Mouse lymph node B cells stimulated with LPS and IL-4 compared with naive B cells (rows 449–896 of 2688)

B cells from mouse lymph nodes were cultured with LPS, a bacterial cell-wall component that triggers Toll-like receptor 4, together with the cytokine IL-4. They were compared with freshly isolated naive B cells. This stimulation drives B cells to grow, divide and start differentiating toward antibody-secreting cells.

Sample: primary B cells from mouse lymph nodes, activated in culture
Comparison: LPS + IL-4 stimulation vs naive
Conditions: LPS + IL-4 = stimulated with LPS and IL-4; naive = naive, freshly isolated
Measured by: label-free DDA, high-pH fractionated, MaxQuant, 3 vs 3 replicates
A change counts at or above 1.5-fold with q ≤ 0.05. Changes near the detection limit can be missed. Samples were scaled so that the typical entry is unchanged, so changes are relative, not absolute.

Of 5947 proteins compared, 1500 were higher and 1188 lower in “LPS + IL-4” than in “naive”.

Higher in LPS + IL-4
Mapre2	7.6-fold
Lonp2	7.6-fold
Nsd1	7.6-fold
Smc2	7.6-fold
Hbs1l	7.5-fold
Msmo1	7.5-fold
Zng1	7.5-fold
Slamf7	7.4-fold
Lrrc14	7.3-fold
Psmb5	7.3-fold
Bsg	7.3-fold
Ergic2	7.3-fold
Prim2	7.3-fold
Fasn	7.2-fold
Ddx28	7.2-fold
Lig1	7.2-fold
Etv3	7.2-fold
Galnt7	7.2-fold
Mcm3	7.2-fold
Dnajc19	7.2-fold
Lsg1	7.1-fold
Fbxo42	7.1-fold
Txlna	7.1-fold
Esf1	7.1-fold
Mcm5	7.1-fold
Znf106	7-fold
Atpaf2	7-fold
Tmem41b	6.9-fold
Tpst1	6.9-fold
Sfr1	6.9-fold
Ell	6.9-fold
Ncaph	6.8-fold
H2-T23	6.8-fold
Mtco1	6.8-fold
Sipa1l1	6.8-fold
Tarbp2	6.8-fold
Zswim8	6.7-fold
Naa25	6.7-fold
Rrm1	6.7-fold
Oas1a	6.7-fold
Scd1	6.7-fold
Pank3	6.6-fold
Sgsm3	6.6-fold
Itgb1	6.6-fold
Ttc27	6.6-fold
Phf10	6.6-fold
Orc2	6.5-fold
Tmem165	6.5-fold
Spout1	6.4-fold
Nufip2	6.4-fold
Amfr	6.4-fold
Mettl2	6.4-fold
Nfx1	6.3-fold
Pcgf6	6.3-fold
Ankrd28	6.3-fold
B3galt6	6.3-fold
Gbp7	6.3-fold
Trip13	6.2-fold
Mcm6	6.2-fold
Ppa1	6.2-fold
Antkmt	6.2-fold
Serpinb9	6.2-fold
Trim27	6.2-fold
Xaf1	6.2-fold
Txndc9	6.2-fold
Gaa	6.2-fold
Zfp36l1	6.2-fold
Utp25	6.2-fold
Scarb2	6.2-fold
Prim1	6.2-fold
Znf608	6.1-fold
Nip7	6.1-fold
Ttc4	6.1-fold
Gid8	6.1-fold
Prmt3	6.1-fold
Rab8b	6-fold
Ice1	6-fold
Mcm7	6-fold
Rsl24d1	6-fold
Marcks	6-fold
Ric1	5.9-fold
Pnpla2	5.9-fold
Acsl4	5.9-fold
Trim30a	5.9-fold
Cars1	5.9-fold
Aacs	5.9-fold
Ercc6	5.9-fold
Nadk	5.8-fold
Sqstm1	5.8-fold
Psme4	5.8-fold
Dhx58	5.8-fold
Txn2	5.8-fold
Gemin5	5.8-fold
Tyw1	5.8-fold
Dync1li2	5.8-fold
Msto1	5.8-fold
Tfap4	5.7-fold
Grwd1	5.7-fold
Creld2	5.7-fold
Dohh	5.7-fold
Acot7	5.7-fold
Nol8	5.7-fold
Ube2s	5.6-fold
Mrps18a	5.6-fold
Rpl36a	5.6-fold
Nab2	5.6-fold
Naa38	5.6-fold
Elp5	5.6-fold
Hsd17b7	5.6-fold
Larp1	5.6-fold
Arid3a	5.6-fold
Gfm1	5.5-fold
Mipep	5.5-fold
Ascc3	5.5-fold
Coil	5.5-fold
Tbl3	5.5-fold
Dhps	5.5-fold
Polr1a	5.4-fold
Peli1	5.4-fold
Fxyd5	5.4-fold
Katna1	5.4-fold
Noc2l	5.4-fold
Oma1	5.4-fold
Cdk6	5.4-fold
Cc2d1a	5.3-fold
Mrps12	5.3-fold
Hook1	5.3-fold
Mrpl16	5.3-fold
Rrs1	5.3-fold
Atxn10	5.3-fold
Bcar3	5.2-fold
Cyb561a3	5.2-fold
Timm21	5.2-fold
Grpel2	5.2-fold
Aar2	5.2-fold
Utp20	5.2-fold
Mcm4	5.2-fold
Hspa1b	5.2-fold
Isg20	5.2-fold
Bdh1	5.2-fold
Abcf2	5.2-fold
Chd7	5.1-fold
Cnot4	5.1-fold
Gemin4	5.1-fold
Spty2d1	5.1-fold
Utp4	5.1-fold
Noc4l	5.1-fold
Evi2a	5.1-fold
Nop14	5.1-fold
Stub1	5.1-fold
Pecr	5-fold
Reep3	5-fold
Slc4a7	5-fold
Ipo7	5-fold
Iars1	5-fold
Tti2	5-fold
Sco2	5-fold
Mov10	5-fold
Gtf2e1	4.9-fold
Acsl3	4.9-fold
Slc1a5	4.9-fold
Stau1	4.9-fold
Aars1	4.9-fold
Impdh2	4.9-fold
Etnk1	4.9-fold
Jund	4.9-fold
Znf598	4.9-fold
Zbp1	4.8-fold
Gnaq	4.8-fold
Eapp	4.8-fold
Cfl2	4.8-fold
Polr1g	4.8-fold
Rnf213	4.7-fold
Ddx20	4.7-fold
Ctps1	4.7-fold
Ift25	4.7-fold
Rpl37	4.7-fold
Ogfod1	4.7-fold
Sppl2a	4.7-fold
Gtf2e2	4.7-fold
Ogfod3	4.7-fold
Pcna	4.6-fold
Telo2	4.6-fold
Utp3	4.6-fold
Rrp12	4.6-fold
Mphosph10	4.6-fold
Vmp1	4.6-fold
Rpl31	4.6-fold
L3mbtl2	4.6-fold
Cebpz	4.6-fold
Bmi1	4.6-fold
Riok1	4.6-fold
Nmd3	4.6-fold
Ncdn	4.5-fold
Heatr1	4.5-fold
Srfbp1	4.5-fold
Nop53	4.5-fold
Pabpc4	4.5-fold
Poglut1	4.5-fold
Ero1b	4.5-fold
Nop2	4.5-fold
Btf3l4	4.5-fold
B4galt5	4.5-fold
Pld3	4.5-fold
Mpc2	4.5-fold
Tgoln1	4.5-fold
Ccdc97	4.5-fold
Gon4l	4.5-fold
Epm2aip1	4.5-fold
Med4	4.5-fold
Cbx4	4.5-fold
Ddx24	4.4-fold
Mcm2	4.4-fold
Cd44	4.4-fold
Tbce	4.4-fold
Gnl3	4.4-fold
Parp9	4.4-fold
Wdr3	4.4-fold
Traf4	4.4-fold
Impdh1	4.4-fold
Gsto1	4.4-fold
Icam1	4.4-fold
Pno1	4.4-fold
Znfx1	4.3-fold

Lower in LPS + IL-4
Tec	4.3-fold
Fech	4.2-fold
Lgals3	4.2-fold
Nfatc2	4.2-fold
Myl4	4.2-fold
Nat2	4.2-fold
Dgka	4.2-fold
Osbpl5	4.2-fold
Hspa4l	4.2-fold
Ptp4a3	4.1-fold
L3mbtl3	4.1-fold
Dpp7	4.1-fold
Trim35	4.1-fold
Nucks1	4.1-fold
Cyria	4.1-fold
Gbe1	4.1-fold
Atp6v0c	4.1-fold
Atp6v1f	4.1-fold
Cnst	4-fold
Dffb	4-fold
Arl14ep	4-fold
Cr2	4-fold
Zbtb14	4-fold
Spice1	4-fold
Gstk1	4-fold
Dhrs7	4-fold
Paxx	4-fold
Prorsd1	4-fold
Poc1b	4-fold
Tm6sf1	4-fold
Dennd1c	4-fold
Setdb2	3.9-fold
Cyhr1	3.9-fold
Uhrf2	3.9-fold
Lsm3	3.9-fold
Pou2f1	3.9-fold
Mcee	3.9-fold
Acyp1	3.9-fold
Rmdn1	3.9-fold
Rgs19	3.8-fold
Myl6	3.8-fold
Fastk	3.8-fold
Scrn3	3.8-fold
Kif21b	3.8-fold
Prkcb	3.8-fold
Kidins220	3.8-fold
Lamtor1	3.8-fold
Neil1	3.7-fold
Taf9b	3.7-fold
Ttc33	3.7-fold
Vma21	3.7-fold
Pnpla7	3.7-fold
Mettl26	3.7-fold
Irf2	3.7-fold
Abcb6	3.7-fold
Jakmip1	3.7-fold
Idnk	3.7-fold
Trappc6b	3.7-fold
Fbxo22	3.7-fold
Poll	3.6-fold
Tomm22	3.6-fold
Hmga1	3.6-fold
Haao	3.6-fold
Akap13	3.6-fold
Lrch1	3.6-fold
Rnf169	3.6-fold
Irak3	3.6-fold
Nadk2	3.5-fold
Hadh	3.5-fold
H1-0	3.5-fold
Vrk3	3.5-fold
Rpa3	3.5-fold
Mapk11	3.5-fold
Mindy2	3.5-fold
Dpp4	3.5-fold
Ing1	3.5-fold
Bid	3.5-fold
Fmo5	3.5-fold
Hmgb3	3.5-fold
Hmgn2	3.4-fold
Fth1	3.4-fold
Tpm1	3.4-fold
Elmo2	3.4-fold
H1-4	3.4-fold
Ganc	3.4-fold
Ggact	3.4-fold
Dnajb4	3.4-fold
Gpatch11	3.4-fold
Tbc1d10c	3.4-fold
Anxa4	3.4-fold
Senp7	3.4-fold
Pfkfb4	3.4-fold
Arhgap9	3.3-fold
Mbd2	3.3-fold
Lxn	3.3-fold
Npc1	3.3-fold
Ehd3	3.3-fold
Ncoa2	3.3-fold
Cep135	3.3-fold
Abraxas1	3.3-fold
Msh3	3.3-fold
Faah	3.3-fold
Lgals1	3.2-fold
Ptdss1	3.2-fold
Znf512	3.2-fold
St14	3.2-fold
Rdh12	3.2-fold
Acad10	3.2-fold
Ifi203	3.2-fold
Gpx1	3.2-fold
Uimc1	3.2-fold
Sp4	3.2-fold
Arl8b	3.2-fold
Sts	3.2-fold
Igf2	3.2-fold
Foxn3	3.2-fold
Cnn2	3.2-fold
Pld4	3.2-fold
Ube2v2	3.2-fold
Pgls	3.2-fold
Serpinc1	3.2-fold
Elf2	3.1-fold
Nup85	3.1-fold
Serpinb1a	3.1-fold
H1-6	3.1-fold
Uchl3/Uchl4	3.1-fold
Gmfg	3.1-fold
Ano6	3.1-fold
Cd55	3.1-fold
Lasp1	3.1-fold
Hba	3.1-fold
Blk	3.1-fold
Anxa2	3.1-fold
Dgkz	3.1-fold
Rasgrp2	3.1-fold
Selenoh	3.1-fold
Cenpa	3.1-fold
Zbtb2	3.1-fold
Dennd6a	3-fold
Anxa1	3-fold
Cyp4f3	3-fold
Runx1	3-fold
Slc27a4	3-fold
Btla	3-fold
H1-2	3-fold
Atp8a1	3-fold
Gstm1	3-fold
Znf865	3-fold
Usf1	3-fold
Hnrnph2	3-fold
Lax1	3-fold
Wdr47	3-fold
Gimap8	3-fold
Pknox1	3-fold
Znf668	3-fold
Cryzl2	3-fold
Hexb	3-fold
Itpr3	3-fold
P01750 (Ig heavy chain V region 102)	3-fold
Sipa1	3-fold
Ikzf3	3-fold
Terf2	3-fold
Prkaca	3-fold
Pcif1	3-fold
Cbx1	3-fold
Syne3	2.9-fold
Fah	2.9-fold
Vps8	2.9-fold
Cbr1	2.9-fold
Acss1	2.9-fold
Dad1	2.9-fold
Hmgb1	2.9-fold
H1-1	2.9-fold
Ptpn9	2.9-fold
H3c2	2.9-fold
Mtmr12	2.9-fold
Mtm1	2.9-fold
Hps6	2.9-fold
Apaf1	2.9-fold
Nfyc	2.9-fold
Fhod1	2.9-fold
Plcb2	2.9-fold
Tma7	2.9-fold
Cobll1	2.9-fold
Nop10	2.9-fold
Aff3	2.9-fold
Fcrl1	2.9-fold
Ptgr1	2.9-fold
Dffa	2.9-fold
Ripk2	2.9-fold
Akr1b10	2.9-fold
Hp1bp3	2.9-fold
Comp	2.9-fold
Dbi	2.9-fold
Il16	2.9-fold
Plgrkt	2.9-fold
Add1	2.9-fold
Map2k6	2.9-fold
Dennd5b	2.9-fold
H2bc26/H2bu2	2.9-fold
Parp1	2.9-fold
Ripor2	2.9-fold
Klf13	2.8-fold
Ppp2r2d	2.8-fold
Commd3	2.8-fold
Lmnb1	2.8-fold
Hdac10	2.8-fold
Lrrk2	2.8-fold
Rps6ka4	2.8-fold
Tnfaip8l2	2.8-fold
Vars2	2.8-fold
Hspa2	2.8-fold
Kctd12	2.8-fold
Arl6ip6	2.8-fold
Sephs2	2.8-fold
Tmem63a	2.8-fold
Itpr1	2.8-fold
Znf143	2.8-fold
Pip4k2b	2.8-fold
Whr1	2.8-fold
Cggbp1	2.8-fold
Dguok	2.8-fold
Znf740	2.8-fold
Osgep	2.8-fold